Anthranilate phosphoribosyltransferase (trpD) in Staphylococcus aureus

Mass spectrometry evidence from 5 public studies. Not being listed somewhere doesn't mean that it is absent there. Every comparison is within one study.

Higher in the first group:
Staphylococcus aureus NCTC8325 cultures in Mueller-Hinton broth | stationary phase vs exponential phase | 43-fold (n=4)
ciprofloxacin-resistant Staphylococcus aureus (strain NCTC 8325 background) | A549 cell infection environment vs TSB medium | 4.3-fold (n=3)
Staphylococcus aureus JE2 (MRSA) cultures grown on agar | growth on bovine serum vs growth on BHI | quantified only in Serum (n=5)
Staphylococcus aureus JE2 (MRSA) cultures grown on agar | growth in milk vs growth on BHI | quantified only in Milk (n=5)

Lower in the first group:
Staphylococcus aureus USA300 JE2 strains grown in Mueller-Hinton broth | monensin-resistant mutant 1 vs susceptible parent strain | 1.4-fold (n=2)
Staphylococcus aureus USA300 JE2 strains grown in Mueller-Hinton broth | monensin-resistant mutant 3 vs susceptible parent strain | 1.9-fold (n=2)
Staphylococcus aureus USA300 JE2 strains grown in Mueller-Hinton broth | monensin-resistant mutant 4 vs susceptible parent strain | 1.9-fold (n=2)

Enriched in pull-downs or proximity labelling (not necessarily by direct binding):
Staphylococcus aureus USA300 Lac (JE2) cells, UV-irradiated, biotin-clicked and streptavidin-enriched | 6 µM L15 probe vs DMSO | 2.3-fold (n=4)